**OST3, Probable dolichyl-diphosphooligosaccharide--protein glycosyltransferase subunit 3 in Oryza sativa [Q94I55]**

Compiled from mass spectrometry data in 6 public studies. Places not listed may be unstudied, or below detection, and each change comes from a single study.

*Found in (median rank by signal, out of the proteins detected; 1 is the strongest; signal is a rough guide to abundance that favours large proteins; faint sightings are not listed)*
- shoot; #1200 of 4300 (1 study)
- shoot (Oryza sativa with Rhizoctonia solani); #1300 of 4300 (1 study)
- anther; #1100 of 1600 (1 study)
- leaf; #1900 of 5200 (4 studies, 980 to 4500)
- leaf (Oryza sativa with Magnaporthe oryzae); #1300 of 2300 (1 study)
- seed; #2200 of 6000 (1 study)